## Whole-cell proteome of human Jurkat T-cell leukaemia cells (1 to 350 of 8412)

Jurkat is a human T-cell leukaemia line that is widely used as a model of T-cell signalling. Whole cells were lysed under denaturing conditions and digested, and the peptides were measured by label-free data-independent acquisition mass spectrometry. The line was one of several used to compare cellular protein levels with the repertoire of NEDD8-activated cullin–RING ubiquitin ligases.

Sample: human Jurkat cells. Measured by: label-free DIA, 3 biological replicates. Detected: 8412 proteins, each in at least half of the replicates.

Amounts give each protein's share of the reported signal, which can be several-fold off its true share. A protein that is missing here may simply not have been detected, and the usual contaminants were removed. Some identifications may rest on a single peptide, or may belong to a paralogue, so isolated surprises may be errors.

| rank | gene name | protein id | amount (%) |
| --- | --- | --- | --- |
| 1 | H2AC18 | Q6FI13 | 4.4 |
| 2 | ACTG1 | P63261 | 2.7 |
| 3 | H4C1 | P62805 | 2.5 |
| 4 | H2BC12/H2BC12L/H2BC5/… | O60814 | 2.4 |
| 5 | GAPDH | P04406 | 1.9 |
| 6 | H2BC20P/H2BC19P | Q6DN03 | 1.1 |
| 7 | EEF1A1 | P68104 | 0.98 |
| 8 | TUBA1B | P68363 | 0.92 |
| 9 | H1-4 | P10412 | 0.9 |
| 10 | TUBB4B | P68371 | 0.86 |
| 11 | H3-3A | P84243 | 0.72 |
| 12 | HSPA8 | P11142 | 0.64 |
| 13 | RPS27A | P62979 | 0.6 |
| 14 | PPIA | P62937 | 0.6 |
| 15 | ENO1 | P06733 | 0.56 |
| 16 | HSP90AB1 | P08238 | 0.56 |
| 17 | HSPE1 | P61604 | 0.55 |
| 18 | HNRNPA2B1 | P22626 | 0.49 |
| 19 | PFN1 | P07737 | 0.48 |
| 20 | MIF | P14174 | 0.47 |
| 21 | TUBB | P07437 | 0.44 |
| 22 | H1-1 | Q02539 | 0.4 |
| 23 | HNRNPA1 | P09651 | 0.39 |
| 24 | HSP90AA1 | P07900 | 0.37 |
| 25 | LDHA | P00338 | 0.36 |
| 26 | HSPD1 | P10809 | 0.36 |
| 27 | LDHB | P07195 | 0.33 |
| 28 | HNRNPD | Q14103 | 0.31 |
| 29 | DDX39B | Q13838 | 0.31 |
| 30 | EIF5A | P63241 | 0.31 |
| 31 | ALDOA | P04075 | 0.3 |
| 32 | ATP5F1B | P06576 | 0.29 |
| 33 | PGK1 | P00558 | 0.29 |
| 34 | RAN | P62826 | 0.29 |
| 35 | ATAD2 | Q6PL18 | 0.28 |
| 36 | RDX | P35241 | 0.28 |
| 37 | PRDX1 | Q06830 | 0.27 |
| 38 | HNRNPC | B4DY08 | 0.27 |
| 39 | NCL | P19338 | 0.27 |
| 40 | HMGB1 | P09429 | 0.26 |
| 41 | HNRNPK | P61978 | 0.25 |
| 42 | HNRNPH1 | P31943 | 0.25 |
| 43 | CD3D | P04234 | 0.24 |
| 44 | PKM | P14618 | 0.22 |
| 45 | YWHAZ | P63104 | 0.22 |
| 46 | SOD1 | P00441 | 0.2 |
| 47 | ATP5F1A | P25705 | 0.2 |
| 48 | NME2 | P22392 | 0.19 |
| 49 | CFL1 | P23528 | 0.19 |
| 50 | NPM1 | P06748 | 0.19 |
| 51 | STMN1 | P16949 | 0.18 |
| 52 | CALR | P27797 | 0.18 |
| 53 | GSTP1 | P09211 | 0.18 |
| 54 | HSPA5 | P11021 | 0.17 |
| 55 | HNRNPU | Q00839 | 0.17 |
| 56 | GSTO1 | P78417 | 0.16 |
| 57 | SLC25A6 | P12236 | 0.16 |
| 58 | TUBAL3 | A6NHL2 | 0.16 |
| 59 | YWHAE | P62258 | 0.15 |
| 60 | PGAM1 | P18669 | 0.15 |
| 61 | RPL12 | P30050 | 0.15 |
| 62 | EFTUD2 | Q15029 | 0.15 |
| 63 | RPSA | P08865 | 0.15 |
| 64 | HSP90B1 | P14625 | 0.15 |
| 65 | TAF15 | Q92804 | 0.15 |
| 66 | CCT8 | P50990 | 0.14 |
| 67 | RPS14 | P62263 | 0.14 |
| 68 | EEF2 | P13639 | 0.14 |
| 69 | H2AC21 | Q8IUE6 | 0.14 |
| 70 | RPLP2 | P05387 | 0.14 |
| 71 | MYH9 | P35579 | 0.14 |
| 72 | EIF4A2 | Q14240 | 0.14 |
| 73 | RPS4Y1 | P22090 | 0.14 |
| 74 | HEPACAM | Q14CZ8 | 0.14 |
| 75 | MACROH2A1 | O75367 | 0.14 |
| 76 | CNTRL | Q7Z7A1 | 0.14 |
| 77 | EIF4A1 | P60842 | 0.14 |
| 78 | PDIA3 | P30101 | 0.13 |
| 79 | TUBB3 | Q13509 | 0.13 |
| 80 | PHGDH | O43175 | 0.13 |
| 81 | RPS20 | P60866 | 0.13 |
| 82 | PCNA | P12004 | 0.13 |
| 83 | ANP32A | P39687 | 0.13 |
| 84 | TKT | P29401 | 0.13 |
| 85 | HSPA9 | P38646 | 0.13 |
| 86 | HNRNPA3 | P51991 | 0.13 |
| 87 | CCT2 | P78371 | 0.13 |
| 88 | RPS9 | P46781 | 0.13 |
| 89 | SRSF3 | P84103 | 0.13 |
| 90 | RPS3A | P61247 | 0.12 |
| 91 | RPL17 | P18621 | 0.12 |
| 92 | RPS10-NUDT3 | A0A1W2PQS6 | 0.12 |
| 93 | PTGES3 | Q15185 | 0.12 |
| 94 | DHX9 | Q08211 | 0.12 |
| 95 | MYL6 | P60660 | 0.12 |
| 96 | HNRNPAB | Q99729 | 0.12 |
| 97 | RPS18 | P62269 | 0.12 |
| 98 | CCT3 | P49368 | 0.12 |
| 99 | RPS25 | P62851 | 0.12 |
| 100 | RPL27A | P46776 | 0.12 |
| 101 | PGD | P52209 | 0.11 |
| 102 | PCBP2 | Q15366 | 0.11 |
| 103 | XRCC6 | P12956 | 0.11 |
| 104 | RPS12 | P25398 | 0.11 |
| 105 | GNAI3 | P08754 | 0.11 |
| 106 | H3-7 | Q5TEC6 | 0.11 |
| 107 | RPS19 | P39019 | 0.11 |
| 108 | TXN | P10599 | 0.11 |
| 109 | RPL8 | P62917 | 0.11 |
| 110 | IDH2 | P48735 | 0.11 |
| 111 | TRIM4 | Q9C037 | 0.11 |
| 112 | GTF3C4 | Q9UKN8 | 0.11 |
| 113 | RPS13 | P62277 | 0.11 |
| 114 | FABP5 | Q01469 | 0.11 |
| 115 | H2AZ1/H2AZ2 | P0C0S5 | 0.11 |
| 116 | RPL4 | P36578 | 0.11 |
| 117 | CCT7 | Q99832 | 0.11 |
| 118 | MDH2 | P40926 | 0.11 |
| 119 | HMGB2 | P26583 | 0.11 |
| 120 | CALM1/CALM2/CALM3 | P0DP23 | 0.1 |
| 121 | PRDX5 | P30044 | 0.1 |
| 122 | PRDX3 | P30048 | 0.1 |
| 123 | SRSF1 | Q07955 | 0.1 |
| 124 | DMTN | Q08495 | 0.1 |
| 125 | CSE1L | P55060 | 0.1 |
| 126 | ANP32B | Q92688 | 0.1 |
| 127 | KHSRP | Q92945 | 0.1 |
| 128 | TPI1 | P60174 | 0.099 |
| 129 | RPL7A | P62424 | 0.099 |
| 130 | RPL23 | P62829 | 0.099 |
| 131 | PAICS | P22234 | 0.098 |
| 132 | DDX5 | P17844 | 0.097 |
| 133 | G3BP1 | Q13283 | 0.096 |
| 134 | PTBP1 | P26599 | 0.096 |
| 135 | ADA | P00813 | 0.094 |
| 136 | BANF1 | O75531 | 0.094 |
| 137 | MAT2A | P31153 | 0.093 |
| 138 | hCG_1984214 | I3L0E3 | 0.092 |
| 139 | XRCC5 | P13010 | 0.092 |
| 140 | RPL3 | P39023 | 0.092 |
| 141 | IMPDH2 | P12268 | 0.091 |
| 142 | RPL26 | P61254 | 0.091 |
| 143 | ALYREF | E9PB61 | 0.091 |
| 144 | CCT4 | P50991 | 0.091 |
| 145 | GDI2 | P50395 | 0.09 |
| 146 | RPS7 | P62081 | 0.089 |
| 147 | RACK1 | P63244 | 0.088 |
| 148 | SNU13 | A0A3B3IUA2 | 0.088 |
| 149 | SET | Q01105 | 0.088 |
| 150 | ATIC | P31939 | 0.086 |
| 151 | PCBP1 | Q15365 | 0.086 |
| 152 | HAS1 | Q92839 | 0.086 |
| 153 | KRT18 | P05783 | 0.085 |
| 154 | PA2G4 | Q9UQ80 | 0.085 |
| 155 | RPL10A | P62906 | 0.085 |
| 156 | ABRACL | Q9P1F3 | 0.085 |
| 157 | EEF1D | P29692 | 0.084 |
| 158 | TPM4 | P67936 | 0.084 |
| 159 | RPL14 | P50914 | 0.083 |
| 160 | CORO1A | P31146 | 0.082 |
| 161 | EEF1G | P26641 | 0.082 |
| 162 | SPRY1 | O43609 | 0.082 |
| 163 | DDX50 | Q9BQ39 | 0.081 |
| 164 | SYNCRIP | O60506 | 0.081 |
| 165 | STIP1 | P31948 | 0.081 |
| 166 | FKBP1A | P62942 | 0.08 |
| 167 | HNRNPL | P14866 | 0.08 |
| 168 | LSS | P48449 | 0.08 |
| 169 | RPS5 | P46782 | 0.079 |
| 170 | TPM3 | P06753 | 0.079 |
| 171 | VAPA | Q9P0L0 | 0.079 |
| 172 | P4HB | P07237 | 0.079 |
| 173 | UBE2N | P61088 | 0.078 |
| 174 | LGALS9 | O00182 | 0.078 |
| 175 | HNRNPA0 | Q13151 | 0.078 |
| 176 | RCC2 | Q9P258 | 0.077 |
| 177 | TRA2B | P62995 | 0.077 |
| 178 | YBX3 | P16989 | 0.076 |
| 179 | RPLP0 | P05388 | 0.076 |
| 180 | PABPC1 | P11940 | 0.076 |
| 181 | PPIB | P23284 | 0.075 |
| 182 | UBE2I | P63279 | 0.075 |
| 183 | FLNA | P21333 | 0.075 |
| 184 | C1QBP | Q07021 | 0.074 |
| 185 | SHMT2 | P34897 | 0.074 |
| 186 | RPL13 | P26373 | 0.074 |
| 187 | MDH1 | P40925 | 0.074 |
| 188 | SFPQ | P23246 | 0.074 |
| 189 | RPL15 | P61313 | 0.073 |
| 190 | NONO | Q15233 | 0.073 |
| 191 | RPS6 | P62753 | 0.073 |
| 192 | TMPO | P42167 | 0.072 |
| 193 | DDX17 | Q92841 | 0.072 |
| 194 | YWHAQ | P27348 | 0.072 |
| 195 | H1-5 | P16401 | 0.071 |
| 196 | ILF3 | Q12906 | 0.071 |
| 197 | PSME1 | Q06323 | 0.071 |
| 198 | LMNB1 | P20700 | 0.071 |
| 199 | YBX1 | P67809 | 0.071 |
| 200 | CAPZA1 | P52907 | 0.071 |
| 201 | RPS4X | P62701 | 0.07 |
| 202 | RPL19 | P84098 | 0.07 |
| 203 | SUMO3 | P55854 | 0.07 |
| 204 | RPL5 | P46777 | 0.07 |
| 205 | VAPB | O95292 | 0.069 |
| 206 | WDR1 | O75083 | 0.069 |
| 207 | HNRNPM | P52272 | 0.069 |
| 208 | RPS28 | P62857 | 0.069 |
| 209 | TCP1 | P17987 | 0.069 |
| 210 | EEF1B2 | P24534 | 0.069 |
| 211 | NME1 | P15531 | 0.069 |
| 212 | FGD3 | Q5JSP0 | 0.069 |
| 213 | DIAPH1 | O60610 | 0.069 |
| 214 | CCT6A | P40227 | 0.069 |
| 215 | HNRNPF | P52597 | 0.068 |
| 216 | PARK7 | Q99497 | 0.067 |
| 217 | RPL38 | P63173 | 0.067 |
| 218 | H3C15 | Q71DI3 | 0.067 |
| 219 | TAGLN2 | P37802 | 0.067 |
| 220 | PRMT7 | Q9NVM4 | 0.067 |
| 221 | CCT5 | P48643 | 0.067 |
| 222 | RPL18A | Q02543 | 0.067 |
| 223 | H2BC26 | Q8N257 | 0.067 |
| 224 | G3BP2 | Q9UN86 | 0.066 |
| 225 | PSMB1 | P20618 | 0.066 |
| 226 | HINT1 | P49773 | 0.066 |
| 227 | DUT | P33316 | 0.065 |
| 228 | MCM4 | P33991 | 0.065 |
| 229 | MSN | P26038 | 0.065 |
| 230 | RPS2 | P15880 | 0.065 |
| 231 | PTMA | P06454 | 0.065 |
| 232 | RPLP1 | P05386 | 0.065 |
| 233 | RPL6 | Q02878 | 0.064 |
| 234 | RPL7 | P18124 | 0.064 |
| 235 | RPS11 | P62280 | 0.063 |
| 236 | U2AF2 | P26368 | 0.063 |
| 237 | TMSB10 | P63313 | 0.063 |
| 238 | PPP2CB | P62714 | 0.063 |
| 239 | SRSF11 | Q05519 | 0.063 |
| 240 | NUDC | Q9Y266 | 0.063 |
| 241 | RPS15A | P62244 | 0.062 |
| 242 | PEBP1 | P30086 | 0.061 |
| 243 | SNRPA1 | P09661 | 0.061 |
| 244 | RPS21 | P63220 | 0.061 |
| 245 | CARHSP1 | Q9Y2V2 | 0.061 |
| 246 | MCM2 | P49736 | 0.061 |
| 247 | CAPZA2 | P47755 | 0.061 |
| 248 | SNRPG | P62308 | 0.061 |
| 249 | PPP1CA | P62136 | 0.061 |
| 250 | SNRPD2 | P62316 | 0.061 |
| 251 | SERBP1 | Q8NC51 | 0.061 |
| 252 | SLC25A5 | P05141 | 0.06 |
| 253 | RPL30 | P62888 | 0.06 |
| 254 | GPI | P06744 | 0.06 |
| 255 | TYMS | P04818 | 0.06 |
| 256 | CANX | P27824 | 0.06 |
| 257 | CLTC | Q00610 | 0.06 |
| 258 | FUBP1 | Q96AE4 | 0.06 |
| 259 | CNN2 | Q99439 | 0.059 |
| 260 | SLC3A2 | F5GZS6 | 0.059 |
| 261 | TBCA | O75347 | 0.059 |
| 262 | HSPA4 | P34932 | 0.059 |
| 263 | RPS8 | P62241 | 0.058 |
| 264 | PHF6 | Q8IWS0 | 0.058 |
| 265 | HNRNPDL | O14979 | 0.058 |
| 266 | VCP | P55072 | 0.058 |
| 267 | SLC25A3 | Q00325 | 0.058 |
| 268 | RPS23 | P62266 | 0.058 |
| 269 | DNAJA1 | P31689 | 0.058 |
| 270 | YWHAB | P31946 | 0.058 |
| 271 | TOP2B | Q02880 | 0.058 |
| 272 | DDX21 | Q9NR30 | 0.058 |
| 273 | PRKCH | P24723 | 0.058 |
| 274 | NASP | P49321 | 0.058 |
| 275 | SND1 | Q7KZF4 | 0.058 |
| 276 | ARF1 | P84077 | 0.057 |
| 277 | RPL21 | P46778 | 0.057 |
| 278 | RPL10 | P27635 | 0.057 |
| 279 | RPL9 | P32969 | 0.057 |
| 280 | DARS1 | P14868 | 0.056 |
| 281 | RPL18 | Q07020 | 0.056 |
| 282 | KHDRBS1 | Q07666 | 0.056 |
| 283 | RPN1 | P04843 | 0.056 |
| 284 | PSMA4 | P25789 | 0.056 |
| 285 | HNRNPR | O43390 | 0.056 |
| 286 | EVL | Q9UI08 | 0.056 |
| 287 | RPL31 | P62899 | 0.056 |
| 288 | SRSF7 | Q16629 | 0.056 |
| 289 | MATR3 | A8MXP9 | 0.056 |
| 290 | H3C1 | P68431 | 0.055 |
| 291 | NAP1L4 | Q99733 | 0.055 |
| 292 | NAP1L1 | P55209 | 0.055 |
| 293 | RANBP1 | P43487 | 0.055 |
| 294 | RAB11B | Q15907 | 0.055 |
| 295 | APRT | P07741 | 0.054 |
| 296 | PRKCSH | P14314 | 0.054 |
| 297 | FBL | P22087 | 0.054 |
| 298 | MCM3 | P25205 | 0.054 |
| 299 | HSD17B10 | Q99714 | 0.054 |
| 300 | SF3B2 | Q13435 | 0.054 |
| 301 | PPA1 | Q15181 | 0.054 |
| 302 | HMGCS1 | Q01581 | 0.054 |
| 303 | SSRP1 | Q08945 | 0.053 |
| 304 | VDAC1 | P21796 | 0.053 |
| 305 | PSMA5 | P28066 | 0.053 |
| 306 | HNRNPH3 | P31942 | 0.053 |
| 307 | SRSF6 | Q13247 | 0.053 |
| 308 | RPS3 | P23396 | 0.053 |
| 309 | CLIC1 | O00299 | 0.053 |
| 310 | AVL9 | Q8NBF6 | 0.052 |
| 311 | DBN1 | Q16643 | 0.052 |
| 312 | RPL24 | P83731 | 0.052 |
| 313 | RPL11 | P62913 | 0.052 |
| 314 | ACLY | P53396 | 0.052 |
| 315 | DNMT1 | P26358 | 0.052 |
| 316 | AHCY | P23526 | 0.051 |
| 317 | PRDX2 | P32119 | 0.051 |
| 318 | RAC2 | B1AH77 | 0.051 |
| 319 | SARS1 | P49591 | 0.051 |
| 320 | CLNS1A | P54105 | 0.051 |
| 321 | PSAT1 | Q9Y617 | 0.051 |
| 322 | RBM25 | P49756 | 0.051 |
| 323 | EIF4B | P23588 | 0.051 |
| 324 | SNRPB | P14678 | 0.051 |
| 325 | RTRAF | Q9Y224 | 0.051 |
| 326 | SUPT16H | Q9Y5B9 | 0.051 |
| 327 | PSMA3 | P25788 | 0.05 |
| 328 | GARS1 | P41250 | 0.05 |
| 329 | TRIM28 | Q13263 | 0.05 |
| 330 | SEPTIN7 | Q16181 | 0.05 |
| 331 | RCC1 | P18754 | 0.05 |
| 332 | DDX39A | O00148 | 0.05 |
| 333 | BOLA2 | Q9H3K6 | 0.05 |
| 334 | PPIF | P30405 | 0.049 |
| 335 | YARS1 | P54577 | 0.049 |
| 336 | HYOU1 | Q9Y4L1 | 0.049 |
| 337 | PKN1 | Q16512 | 0.049 |
| 338 | RPS27L | Q71UM5 | 0.049 |
| 339 | HADH | Q16836 | 0.049 |
| 340 | NACA | E9PAV3 | 0.048 |
| 341 | EIF3G | O75821 | 0.048 |
| 342 | MTPN | P58546 | 0.048 |
| 343 | RPS16 | P62249 | 0.048 |
| 344 | FEN1 | P39748 | 0.048 |
| 345 | RPL22 | P35268 | 0.048 |
| 346 | SRSF2 | Q01130 | 0.048 |
| 347 | PSMA6 | P60900 | 0.048 |
| 348 | RPL35 | P42766 | 0.047 |
| 349 | RPS27 | P42677 | 0.047 |
| 350 | PEDS1-UBE2V1 | I3L0A0 | 0.047 |

Histones make up an especially large part of the top of the list, as is typical for small lymphoid cells with little cytoplasm. The T-cell receptor component CD3 delta is among the most abundant proteins, along with HMGB1 and glycolytic enzymes.